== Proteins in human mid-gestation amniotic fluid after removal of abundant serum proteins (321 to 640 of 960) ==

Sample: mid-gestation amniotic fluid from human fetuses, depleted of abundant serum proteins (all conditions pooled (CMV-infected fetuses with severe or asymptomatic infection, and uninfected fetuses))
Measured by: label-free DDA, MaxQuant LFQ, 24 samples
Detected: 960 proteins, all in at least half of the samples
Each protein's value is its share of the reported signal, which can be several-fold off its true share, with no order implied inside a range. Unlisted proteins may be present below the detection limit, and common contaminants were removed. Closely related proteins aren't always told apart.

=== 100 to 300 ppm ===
ALCAM (CD166 antigen); BMP1 (Bone morphogenetic protein 1); CAST (Calpastatin); CAT (Catalase); CDH5 (Cadherin-5); COL14A1 (Collagen alpha-1(XIV) chain); COL4A2 (Collagen alpha-2(IV) chain); EFEMP2 (EGF-containing fibulin-like extracellular matrix protein 2); ESAM (Endothelial cell-selective adhesion molecule); FBLN5 (Fibulin-5); FLNA (Filamin-A); FURIN (Furin); HSPA1B/HSPA1A (Heat shock 70 kDa protein 1B); KRT7 (Keratin, type II cytoskeletal 7); LGALS1 (Galectin-1); MARCKS (Myristoylated alanine-rich C-kinase substrate); NGFR (Tumor necrosis factor receptor superfamily member 16); OLFML3 (Olfactomedin-like protein 3); PAM (Peptidyl-glycine alpha-amidating monooxygenase); PAPLN (Papilin); PGAM1 (Phosphoglycerate mutase 1); PON1 (Serum paraoxonase/arylesterase 1); PRDX1 (Peroxiredoxin-1); PXDN (Peroxidasin homolog); ROBO4 (Roundabout homolog 4); ROR1 (Inactive tyrosine-protein kinase transmembrane receptor ROR1); TXNDC5 (Thioredoxin domain-containing protein 5); VCAN (Versican core protein).

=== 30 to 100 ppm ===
ACE (Angiotensin-converting enzyme); ADAM9 (Disintegrin and metalloproteinase domain-containing protein 9); ADGRL1 (Adhesion G protein-coupled receptor L1); AEBP1 (Adipocyte enhancer-binding protein 1); AHNAK (Neuroblast differentiation-associated protein AHNAK); ANXA3 (Annexin A3); ANXA4 (Annexin A4); ANXA5 (Annexin A5); APOA1 (Apolipoprotein A-I); APOD (Apolipoprotein D); APOE (Apolipoprotein E); APP (Amyloid-beta precursor protein); ARHGDIB (Rho GDP-dissociation inhibitor 2).
ASGR2 (Asialoglycoprotein receptor 2); B4GALT1 (Beta-1,4-galactosyltransferase 1); BAMBI (BMP and activin membrane-bound inhibitor homolog); BASP1 (Brain acid soluble protein 1); BCAM (Basal cell adhesion molecule); BPIFA1 (BPI fold-containing family A member 1); BPIFB2 (BPI fold-containing family B member 2); C1QB (Complement C1q subcomponent subunit B); C1QC (Complement C1q subcomponent subunit C); C1S (Complement C1s subcomponent); CADM1 (Cell adhesion molecule 1); CADM4 (Cell adhesion molecule 4); CALU (Calumenin).
CANX (Calnexin); CAPG (Macrophage-capping protein); CD93 (Complement component C1q receptor); CD99L2 (CD99 antigen-like protein 2); CDH2 (Cadherin-2); CDH6 (Cadherin-6); CDHR2 (Cadherin-related family member 2); CGB7/CGB3/CGB1/… (Choriogonadotropin subunit beta 7); CGREF1 (Cell growth regulator with EF hand domain protein 1); CHD9 (Chromodomain-helicase-DNA-binding protein 9); CHI3L1 (Chitinase-3-like protein 1); CHRDL1 (Chordin-like protein 1); CHRDL2 (Chordin-like protein 2).
CILP2 (Cartilage intermediate layer protein 2); CLMP (CXADR-like membrane protein); CNPY2 (Protein canopy homolog 2); COL2A1 (Collagen alpha-1(II) chain); CPA1 (Carboxypeptidase A1); CPN2 (Carboxypeptidase N subunit 2); CRISP3 (Cysteine-rich secretory protein 3); CSF1 (Macrophage colony-stimulating factor 1); CTHRC1 (Collagen triple helix repeat-containing protein 1); CTSD (Cathepsin D); DMKN (Dermokine); DMP1 (Dentin matrix acidic phosphoprotein 1); DSG3 (Desmoglein-3).
EEF2 (Elongation factor 2); ENDOD1 (Endonuclease domain-containing 1 protein); ENO1 (Alpha-enolase); EVPL (Envoplakin); F13A1 (Coagulation factor XIII A chain); FABP1 (Fatty acid-binding protein, liver); FANK1 (Fibronectin type 3 and ankyrin repeat domains protein 1); FAP (Prolyl endopeptidase FAP); FAT3 (Protocadherin Fat 3); FAT4 (Protocadherin Fat 4); FCGR3A (Low affinity immunoglobulin gamma Fc region receptor III-A); FCN2 (Ficolin-2); FKBP1A (Peptidyl-prolyl cis-trans isomerase FKBP1A).
FLNB (Filamin-B); FOLR1 (Folate receptor alpha); FREM2 (FRAS1-related extracellular matrix protein 2); FRZB (Secreted frizzled-related protein 3); FUCA2 (Plasma alpha-L-fucosidase); GALNT2 (Polypeptide N-acetylgalactosaminyltransferase 2); GALNT6 (Polypeptide N-acetylgalactosaminyltransferase 6); GAS1 (Growth arrest-specific protein 1); GGCT (Gamma-glutamylcyclotransferase); GGH (Gamma-glutamyl hydrolase); GLRX (Glutaredoxin-1); GNAS (Neuroendocrine secretory protein 55); GNPTG (N-acetylglucosamine-1-phosphotransferase subunit gamma).
GPC1 (Glypican-1); GPC4 (Glypican-4); GPI (Glucose-6-phosphate isomerase); GRN (Progranulin); GSR (Glutathione reductase, mitochondrial); GSTO1 (Glutathione S-transferase omega-1); H1-5 (Histone H1.5); H3C15/H3-4/H3-3A/… (Histone H3.2); H4C1 (Histone H4); HAPLN1 (Hyaluronan and proteoglycan link protein 1); HEBP2 (Heme-binding protein 2); HEXB (Beta-hexosaminidase subunit beta); HGF (Hepatocyte growth factor).
HGFAC (Hepatocyte growth factor activator serine protease); HLA-A (HLA class I histocompatibility antigen, A alpha chain); HMCN1 (Hemicentin-1); HOPX (Homeodomain-only protein); HSP90AB1 (Heat shock protein HSP 90-beta); HSPB1 (Heat shock protein beta-1); HTRA3 (Serine protease HTRA3); HYOU1 (Hypoxia up-regulated protein 1); ICAM2 (Intercellular adhesion molecule 2); IGFBP6 (Insulin-like growth factor-binding protein 6); IL1R1 (Interleukin-1 receptor type 1); IL1RN (Interleukin-1 receptor antagonist protein); IL6ST (Interleukin-6 receptor subunit beta).
ITIH5 (Inter-alpha-trypsin inhibitor heavy chain H5); KLK6 (Kallikrein-6); KRT18 (Keratin, type I cytoskeletal 18); LAIR1 (Leukocyte-associated immunoglobulin-like receptor 1); LAMA5 (Laminin subunit alpha-5); LAMC2 (Laminin subunit gamma-2); LSP1 (Lymphocyte-specific protein 1); LSR (Lipolysis-stimulated lipoprotein receptor); LYPD3 (Ly6/PLAUR domain-containing protein 3); MAN2A1 (Alpha-mannosidase 2); MASP1 (Mannan-binding lectin serine protease 1); MASP2 (Mannan-binding lectin serine protease 2); MCAM (Cell surface glycoprotein MUC18).
MELTF (Melanotransferrin); MMRN1 (Multimerin-1); MRC1 (Macrophage mannose receptor 1); MRC2 (C-type mannose receptor 2); MSN (Moesin); MUC16 (Mucin-16); MXRA5 (Matrix-remodeling-associated protein 5); MYDGF (Myeloid-derived growth factor); NCAM1 (Neural cell adhesion molecule 1); NDRG2 (Protein NDRG2); NECTIN4 (Nectin-4); NEGR1 (Neuronal growth regulator 1); NME1 (Nucleoside diphosphate kinase A).
NPEPPS (Puromycin-sensitive aminopeptidase); NRP1 (Neuropilin-1); NRP2 (Neuropilin-2); OMD (Osteomodulin); PAPPA (Pappalysin-1); PARK7 (Parkinson disease protein 7); PDIA4 (Protein disulfide-isomerase A4); PEPD (Xaa-Pro dipeptidase); PGLS (6-phosphogluconolactonase); PI3 (Elafin); PKM (Pyruvate kinase PKM); PLAUR (Urokinase plasminogen activator surface receptor); PLEC (Plectin).
PLOD1 (Procollagen-lysine,2-oxoglutarate 5-dioxygenase 1); PLXDC2 (Plexin domain-containing protein 2); PPIA (Peptidyl-prolyl cis-trans isomerase A); PPIB (Peptidyl-prolyl cis-trans isomerase B); PPIC (Peptidyl-prolyl cis-trans isomerase C); PRDX3 (Thioredoxin-dependent peroxide reductase, mitochondrial); PRDX6 (Peroxiredoxin-6); PRND (Prion-like protein doppel); PRNP (Major prion protein); PROM1 (Prominin-1); PROZ (Vitamin K-dependent protein Z); PRSS2 (Trypsin-2); PSG3 (Pregnancy-specific beta-1-glycoprotein 3).
PSG9 (Pregnancy-specific beta-1-glycoprotein 9); PTMA (Prothymosin alpha); PTPRF (Receptor-type tyrosine-protein phosphatase F); PTPRG (Receptor-type tyrosine-protein phosphatase gamma); PVR (Poliovirus receptor); RAD23B (UV excision repair protein RAD23 homolog B); RARRES2 (Retinoic acid receptor responder protein 2); RBP1 (Retinol-binding protein 1); RCN1 (Reticulocalbin-1); REG1A (Lithostathine-1-alpha); REN (Renin); RNASE2 (Non-secretory ribonuclease); RNASE4 (Ribonuclease 4).
RNASET2 (Ribonuclease T2); S100A11 (Protein S100-A11); S100A8 (Protein S100-A8); S100A9 (Protein S100-A9); S100P (Protein S100-P); SCEL (Sciellin); SCUBE1 (Signal peptide, CUB and EGF-like domain-containing protein 1); SDF4 (45 kDa calcium-binding protein); SERPINA1 (Alpha-1-antitrypsin); SERPINA10 (Protein Z-dependent protease inhibitor); SERPINB5 (Serpin B5); SET/SETSIP (Protein SET); SFTPB (Pulmonary surfactant-associated protein B).
SGCE (Epsilon-sarcoglycan); SH3BGRL (Adapter SH3BGRL); SLC3A2 (Amino acid transporter heavy chain SLC3A2); SPINK1 (Serine protease inhibitor Kazal-type 1); SPON2 (Spondin-2); SPTBN1 (Spectrin beta chain, non-erythrocytic 1); SSC5D (Soluble scavenger receptor cysteine-rich domain-containing protein SSC5D); SULF2 (Extracellular sulfatase Sulf-2); TALDO1 (Transaldolase); TBCA (Tubulin-specific chaperone A); TCN1 (Transcobalamin-1); TFF2 (Trefoil factor 2); TGM2 (Protein-glutamine gamma-glutamyltransferase 2).
TNFRSF14 (Tumor necrosis factor receptor superfamily member 14); TNMD (Tenomodulin); TPI1 (Triosephosphate isomerase); TUBA1B/TUBA1A/TUBA1C/… (Tubulin alpha-1B chain); UGP2 (UTP--glucose-1-phosphate uridylyltransferase); UMOD (Uromodulin); VCP (Transitional endoplasmic reticulum ATPase); VMO1 (Vitelline membrane outer layer protein 1 homolog); VNN1 (Pantetheinase); YWHAB (14-3-3 protein beta/alpha); YWHAQ (14-3-3 protein theta); ZG16B (Pancreatic adenocarcinoma up-regulated factor).

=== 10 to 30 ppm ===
ACTN1 (Alpha-actinin-1); ADAM10 (Disintegrin and metalloproteinase domain-containing protein 10); ADGRG1 (Adhesion G-protein coupled receptor G1); ADGRG6 (Adhesion G-protein coupled receptor G6); ANG (Angiogenin); ANP32A (Acidic leucine-rich nuclear phosphoprotein 32 family member A); ATP6AP1 (V-type proton ATPase subunit S1); BLMH (Bleomycin hydrolase); BOC (Brother of CDO); BTN2A2/BTN2A1 (Butyrophilin subfamily 2 member A2); C16orf89 (UPF0764 protein C16orf89); CAPN1 (Calpain-1 catalytic subunit); CAPS (Calcyphosin); CD276 (CD276 antigen); CD84 (SLAM family member 5); CHRD (Chordin); CLEC11A (C-type lectin domain family 11 member A); CLIC1 (Chloride intracellular channel protein 1); CPN1 (Carboxypeptidase N catalytic chain).
CRTAC1 (Cartilage acidic protein 1); CTSL (Procathepsin L); DEFA3/DEFA1 (Neutrophil defensin 3); DKK1 (Dickkopf-related protein 1); DPP3 (Dipeptidyl peptidase 3); DSP (Desmoplakin); EEF1A1P5/EEF1A1/EEF1A2 (Putative elongation factor 1-alpha-like 3); EEF1G (Elongation factor 1-gamma); EFNB2 (Ephrin-B2); ENDOU (Uridylate-specific endoribonuclease); ENG (Endoglin); EPHB2 (Ephrin type-B receptor 2); EPHB3 (Ephrin type-B receptor 3); GLOD4 (Glyoxalase domain-containing protein 4); GLUL (Glutamine synthetase); HDGF (Hepatoma-derived growth factor); IDH1 (Isocitrate dehydrogenase [NADP] cytoplasmic); IGFBPL1 (Insulin-like growth factor-binding protein-like 1); IGSF8 (Immunoglobulin superfamily member 8).
IL36RN (Interleukin-36 receptor antagonist protein); IQGAP1 (Ras GTPase-activating-like protein IQGAP1); ISG15 (Ubiquitin-like protein ISG15); JAM3 (Junctional adhesion molecule C); JAML (Junctional adhesion molecule-like); LAMB3 (Laminin subunit beta-3); LCAT (Phosphatidylcholine-sterol acyltransferase); LCN15 (Lipocalin-15); LDHA (L-lactate dehydrogenase A chain); LRRC15 (Leucine-rich repeat-containing protein 15); LSAMP (Limbic system-associated membrane protein); LYZ (Lysozyme C); MAMDC4 (Apical endosomal glycoprotein); MINPP1 (Multiple inositol polyphosphate phosphatase 1); MLEC (Malectin); MMP10 (Stromelysin-2); MUC13 (Mucin-13); MXRA7 (Matrix-remodeling-associated protein 7); MYL6 (Myosin light polypeptide 6).
NCCRP1 (F-box only protein 50); NES (Nestin); PDGFRB (Platelet-derived growth factor receptor beta); PDIA6 (Protein disulfide-isomerase A6); PGD (6-phosphogluconate dehydrogenase, decarboxylating); PGLYRP1 (Peptidoglycan recognition protein 1); PGRMC1 (Membrane-associated progesterone receptor component 1); PLIN3 (Perilipin-3); PPBP (Platelet basic protein); PSG11 (Pregnancy-specific beta-1-glycoprotein 11); PSME1 (Proteasome activator complex subunit 1); PTPRJ (Receptor-type tyrosine-protein phosphatase eta); SELENBP1 (Methanethiol oxidase); SFTPD (Pulmonary surfactant-associated protein D); SIRPA/SIRPB1 (Tyrosine-protein phosphatase non-receptor type substrate 1); SKP1 (S-phase kinase-associated protein 1); SLC38A10 (Solute carrier family 38 member 10); SMPDL3B (Acid sphingomyelinase-like phosphodiesterase 3b); SPINT2 (Kunitz-type protease inhibitor 2).
STC1 (Stanniocalcin-1); TFPI (Tissue factor pathway inhibitor); TKT (Transketolase); TMEM132C (Transmembrane protein 132C); TP53I3 (Quinone oxidoreductase PIG3); TPM1 (Tropomyosin alpha-1 chain); TPM3 (Tropomyosin alpha-3 chain); TXNDC17 (Thioredoxin domain-containing protein 17); VWF (von Willebrand factor).